Glu-Val

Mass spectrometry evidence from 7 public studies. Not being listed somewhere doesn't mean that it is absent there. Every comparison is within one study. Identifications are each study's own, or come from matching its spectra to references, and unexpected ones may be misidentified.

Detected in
jejunum lumen (Homo sapiens)	1 study
intestinal lumen (Homo sapiens)	1 study
stool (Homo sapiens)	1 study
urine (Homo sapiens)	1 study
feces (Mus musculus)	1 study
infected red blood cells (Plasmodium falciparum with Homo sapiens)	1 study
infected red blood cells (Plasmodium falciparum)	1 study
urine (Rattus norvegicus)	1 study